**Homo sapiens C6orf163 Uncharacterized protein C6orf163**

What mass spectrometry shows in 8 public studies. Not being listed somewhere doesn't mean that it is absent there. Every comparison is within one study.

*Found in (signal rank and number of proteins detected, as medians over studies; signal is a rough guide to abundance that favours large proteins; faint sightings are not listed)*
- sperm  rank 1400 of 4000 (7 studies, 700 to 3000)

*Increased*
- human Ff-I01 iPSCs differentiated into hepatocyte-like cells in 2D culture; day 7 of differentiation vs day 0 iPSCs: 12x (n=3)
- human Ff-I01 iPSCs differentiated into hepatocyte-like cells in 2D culture; day 9 of differentiation vs day 0 iPSCs: 16x (n=3)
- human Ff-I01 iPSCs differentiated into hepatocyte-like cells in 2D culture; day 11 of differentiation vs day 0 iPSCs: 44x (n=3)
- human Ff-I01 iPSCs differentiated into hepatocyte-like cells in 2D culture; day 13 of differentiation vs day 0 iPSCs: 46x (n=3); this study has 2 more such comparisons